Plin3, Perilipin in Rattus norvegicus

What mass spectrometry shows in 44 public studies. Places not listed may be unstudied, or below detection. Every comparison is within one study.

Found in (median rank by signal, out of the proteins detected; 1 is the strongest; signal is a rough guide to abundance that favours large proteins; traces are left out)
Sertoli cells  no. 270 of 4400 (1 study)
ovary  no. 260 of 2400 (1 study)
cardiomyocytes  no. 560 of 4200 (2 studies, 500 to 610)
cardiac fibroblasts  no. 460 of 2800 (1 study)
heart primordium  no. 790 of 7200 (1 study)
primitive heart tube  no. 800 of 7100 (1 study)
left ventricle  no. 700 of 5400 (1 study)
right ventricle  no. 970 of 5300 (1 study)
RCS cells  no. 880 of 3400 (1 study)
atrial cardiomyocytes  no. 1100 of 4400 (1 study)
right atrium  no. 1300 of 5700 (1 study)
left atrium  no. 1300 of 5600 (1 study)
submandibular gland  no. 1300 of 4700 (1 study)
heart  no. 880 of 2100 (5 studies, 340 to 1300)
bone marrow mesenchymal stromal cells  no. 1700 of 7300 (1 study)
lung  no. 1500 of 5100 (1 study)
PC12 cells  no. 1300 of 3700 (2 studies, 1100 to 1500)
testis  no. 1500 of 4400 (2 studies, 1400 to 1600)
neurointermediate lobe of pituitary  no. 2200 of 7400 (2 studies, 2000 to 2400)
kidney  no. 1900 of 5100 (3 studies, 1700 to 2500)
spermatocytes  no. 1700 of 4300 (1 study)
cochlea  no. 1200 of 2000 (1 study)
primary hepatocytes  no. 1300 of 2200 (1 study)
cardiomyocyte-neuron co-culture  no. 1400 of 2500 (1 study)
astrocytes  no. 1800 of 3700 (1 study)
heart left ventricle  no. 1700 of 3300 (3 studies, 900 to 2000)
liver  no. 1900 of 3500 (7 studies, 1200 to 2400)
cultured neuronal cells  no. 2500 of 6300 (1 study)
thymus  no. 2000 of 3800 (1 study)
spermatids  no. 2100 of 4200 (1 study)
trigeminal ganglion  no. 2500 of 4800 (1 study)
R28 cells  no. 2800 of 4200 (1 study)
spinal cord  no. 4900 of 7100 (1 study)

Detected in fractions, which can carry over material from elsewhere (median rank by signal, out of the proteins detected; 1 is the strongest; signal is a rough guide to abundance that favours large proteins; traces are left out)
right ventricle, mitochondria  no. 510 of 2500 (1 study)
L6 myoblasts, membranes  no. 1400 of 6200 (1 study)

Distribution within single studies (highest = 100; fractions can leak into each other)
left ventricle 100, right ventricle 67, left atrium 38, right atrium 37
lung 100, testis 97, kidney 84, skeletal muscle 43

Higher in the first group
NHE6 knockout vs wild type, in hippocampus of 8.5-month-old male rats: 1.8× (n=7)
7-day myotubes vs undifferentiated myoblasts, in membrane-enriched fraction of rat L6 myoblast cell line differentiated into myotubes: 1.6× (n=3)
high-dose disulfiram vs control diet, in liver of adult male Sprague-Dawley rats fed a standard diet: 1.6× (n=8)

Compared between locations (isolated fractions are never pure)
defect callus with scaffold vs contralateral bone, non-diabetic rats, 21 days, in femoral bone tissue of rats: 1.4× higher (n=4)
left atrium vs left ventricle, in heart tissue of rats: 2.7× lower (n=3)
right atrium vs right ventricle, in heart tissue of rats: 1.7× lower (n=3)
leg muscle vs kidney, in Rattus norvegicus: 1.7× lower (n=4)